Title: Tricarboxylic acid cycle intermediates and related organic acids in human skeletal muscle biopsies from control surgical patients

Skeletal muscle was biopsied from adult patients without cancer who were undergoing abdominal surgery. They serve as the reference group for a study of muscle wasting in pancreatic cancer cachexia. A targeted gas chromatography–mass spectrometry panel measured the concentrations of lactate, citric acid cycle intermediates, the related amino acids glutamate and aspartate, and 2-hydroxyglutarate.

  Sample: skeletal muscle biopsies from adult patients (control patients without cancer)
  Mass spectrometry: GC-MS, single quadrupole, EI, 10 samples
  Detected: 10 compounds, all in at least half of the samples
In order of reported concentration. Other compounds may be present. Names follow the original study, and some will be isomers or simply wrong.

  Lactic acid
  Glutamic acid
  Fumaric acid
  Malic acid
  Aspartic acid
  Succinic acid
  Citric acid
  2-Oxoglutaric acid
  2-Hydroxyglutaric acid
  Isocitric acid

Lactic acid far exceeds every other compound measured, which fits muscle's high glycolytic capacity, though lactate also accumulates quickly in tissue after excision. Glutamate is the next most abundant, ahead of the cycle intermediates themselves. Fumarate comes out above malate and isocitrate well below citrate.